NCKAP5, Nck-associated protein 5, Homo sapiens

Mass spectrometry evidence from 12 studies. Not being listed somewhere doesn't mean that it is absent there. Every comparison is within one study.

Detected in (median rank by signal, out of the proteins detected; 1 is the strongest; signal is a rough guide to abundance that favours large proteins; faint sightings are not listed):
* D283 Med cells	rank 800 of 9600 (1 study)
* KM12SM cells	rank 3500 of 6700 (1 study)
* KM12C cells	rank 3600 of 6800 (1 study)
* HUVEC	rank 4100 of 6000 (1 study)

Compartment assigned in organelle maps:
* microtubule cytoskeleton	HEK293 cells

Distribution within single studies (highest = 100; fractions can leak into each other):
* TMD5 cells 100, P30-OHKUBO cells 79, COG-LL-319h cells 75, LC4-1 cells 70, down to A3 cells 5

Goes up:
* iPSC-derived endothelial cells (day 21) vs undifferentiated iPSCs — human iPSC-derived endothelial cells vs human induced pluripotent stem cells — 4-fold (n=3)
* etoposide-resistant WERI-ETOR vs parental WERI-RB1 — human WERI-RB1 retinoblastoma cells — quantified only in WERI-ETOR (n=5)

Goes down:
* influenza A virus infection (18 h) vs mock — human A549 cells — quantified only in mock (n=3)
* adrenocortical tumour vs normal adrenal tissue — adrenal gland tissue from children — 2.2-fold (n=32)

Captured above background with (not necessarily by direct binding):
* anti-SND1 pull-down vs IgG, SARS-CoV-2 infected cells — co-immunoprecipitations from human A549-ACE2 cells — 2.2-fold (n=2)
* TYK2-TurboID vs TurboID-GFP-NES, no IFN-α2 — streptavidin pull-downs of biotinylated proteins from human MRC-5/hTERT lung fibroblasts expressing TurboID fusions — quantified only in TYK2 0 min (n=3)
* TYK2-TurboID vs TurboID-GFP-NES, both with IFN-α2 for 120 min — streptavidin pull-downs of biotinylated proteins from human MRC-5/hTERT lung fibroblasts expressing TurboID fusions — quantified only in TYK2 120 min (n=3)

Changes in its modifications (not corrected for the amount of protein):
* S1469 phosphorylation (O14513): 30 min anti-IgM stimulation vs unstimulated, both with DMSO solvent — human BL-2 Burkitt lymphoma cells — 1.8-fold higher (n=2)
* S1469 phosphorylation (O14513): 10% serum (10 min) vs untreated — human BT-474 cells — 4.5-fold higher (n=4)
* S459 phosphorylation (O14513): 30 min anti-IgM stimulation vs unstimulated, both with DMSO solvent — human BL-2 Burkitt lymphoma cells — 1.6-fold higher (n=2)
* Y437 phosphorylation (O14513): 10% serum (10 min) vs untreated — human ML-1 cells — 2.8-fold lower (n=4)